# Amuc_1411 (Uncharacterized protein), Akkermansia muciniphila

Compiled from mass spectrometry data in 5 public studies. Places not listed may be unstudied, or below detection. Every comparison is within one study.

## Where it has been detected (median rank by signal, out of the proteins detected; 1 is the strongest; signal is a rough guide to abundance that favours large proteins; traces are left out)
• cultured cells  no. 270 of 710 (3 studies, 170 to 460)
• feces (Mus musculus with Bacteroides caecimuris with Akkermansia muciniphila)  no. 1300 of 3900 (1 study)

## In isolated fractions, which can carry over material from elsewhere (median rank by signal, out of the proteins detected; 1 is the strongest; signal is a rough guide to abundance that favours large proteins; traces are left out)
• cultured cells, extracellular vesicles  no. 240 of 1200 (1 study)
• cultured cells, EV-free supernatant  no. 230 of 1000 (1 study)

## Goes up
• added Akkermansia muciniphila vs Bacteroides caecimuris alone, in control mice, in feces of gnotobiotic mice colonized with Bacteroides caecimuris: quantified only in wild type, +Akkermansia (n=6)
• added Akkermansia muciniphila vs Bacteroides caecimuris alone, in Hsp60-deleted mice, in feces of gnotobiotic mice colonized with Bacteroides caecimuris: quantified only in Hsp60 deletion, +Akkermansia (n=6)